== cheY1, Chemotaxis protein CheY1, Helicobacter pylori [Q9ZM64] ==

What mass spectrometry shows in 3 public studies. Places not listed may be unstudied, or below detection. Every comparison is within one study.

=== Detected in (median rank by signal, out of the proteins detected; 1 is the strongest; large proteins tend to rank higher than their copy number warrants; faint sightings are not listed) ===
  cultured cells | no. 120 of 1100 (3 studies, 110 to 130)

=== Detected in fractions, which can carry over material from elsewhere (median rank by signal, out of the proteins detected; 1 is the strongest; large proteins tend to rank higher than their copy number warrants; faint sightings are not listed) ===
  cultured cells, shaving supernatant | no. 85 of 800 (1 study)

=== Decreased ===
  shaving supernatant of live Helicobacter pylori strain J99 cells; trypsin shaving vs no trypsin, 10 min, unfixed cells: 1.6-fold (n=4)
  shaving supernatant of live Helicobacter pylori strain J99 cells; trypsin shaving vs no trypsin, 20 min, unfixed cells: 1.7-fold (n=4)
  shaving supernatant of live Helicobacter pylori strain J99 cells; trypsin shaving vs no trypsin, 30 min, unfixed cells: 1.8-fold (n=4)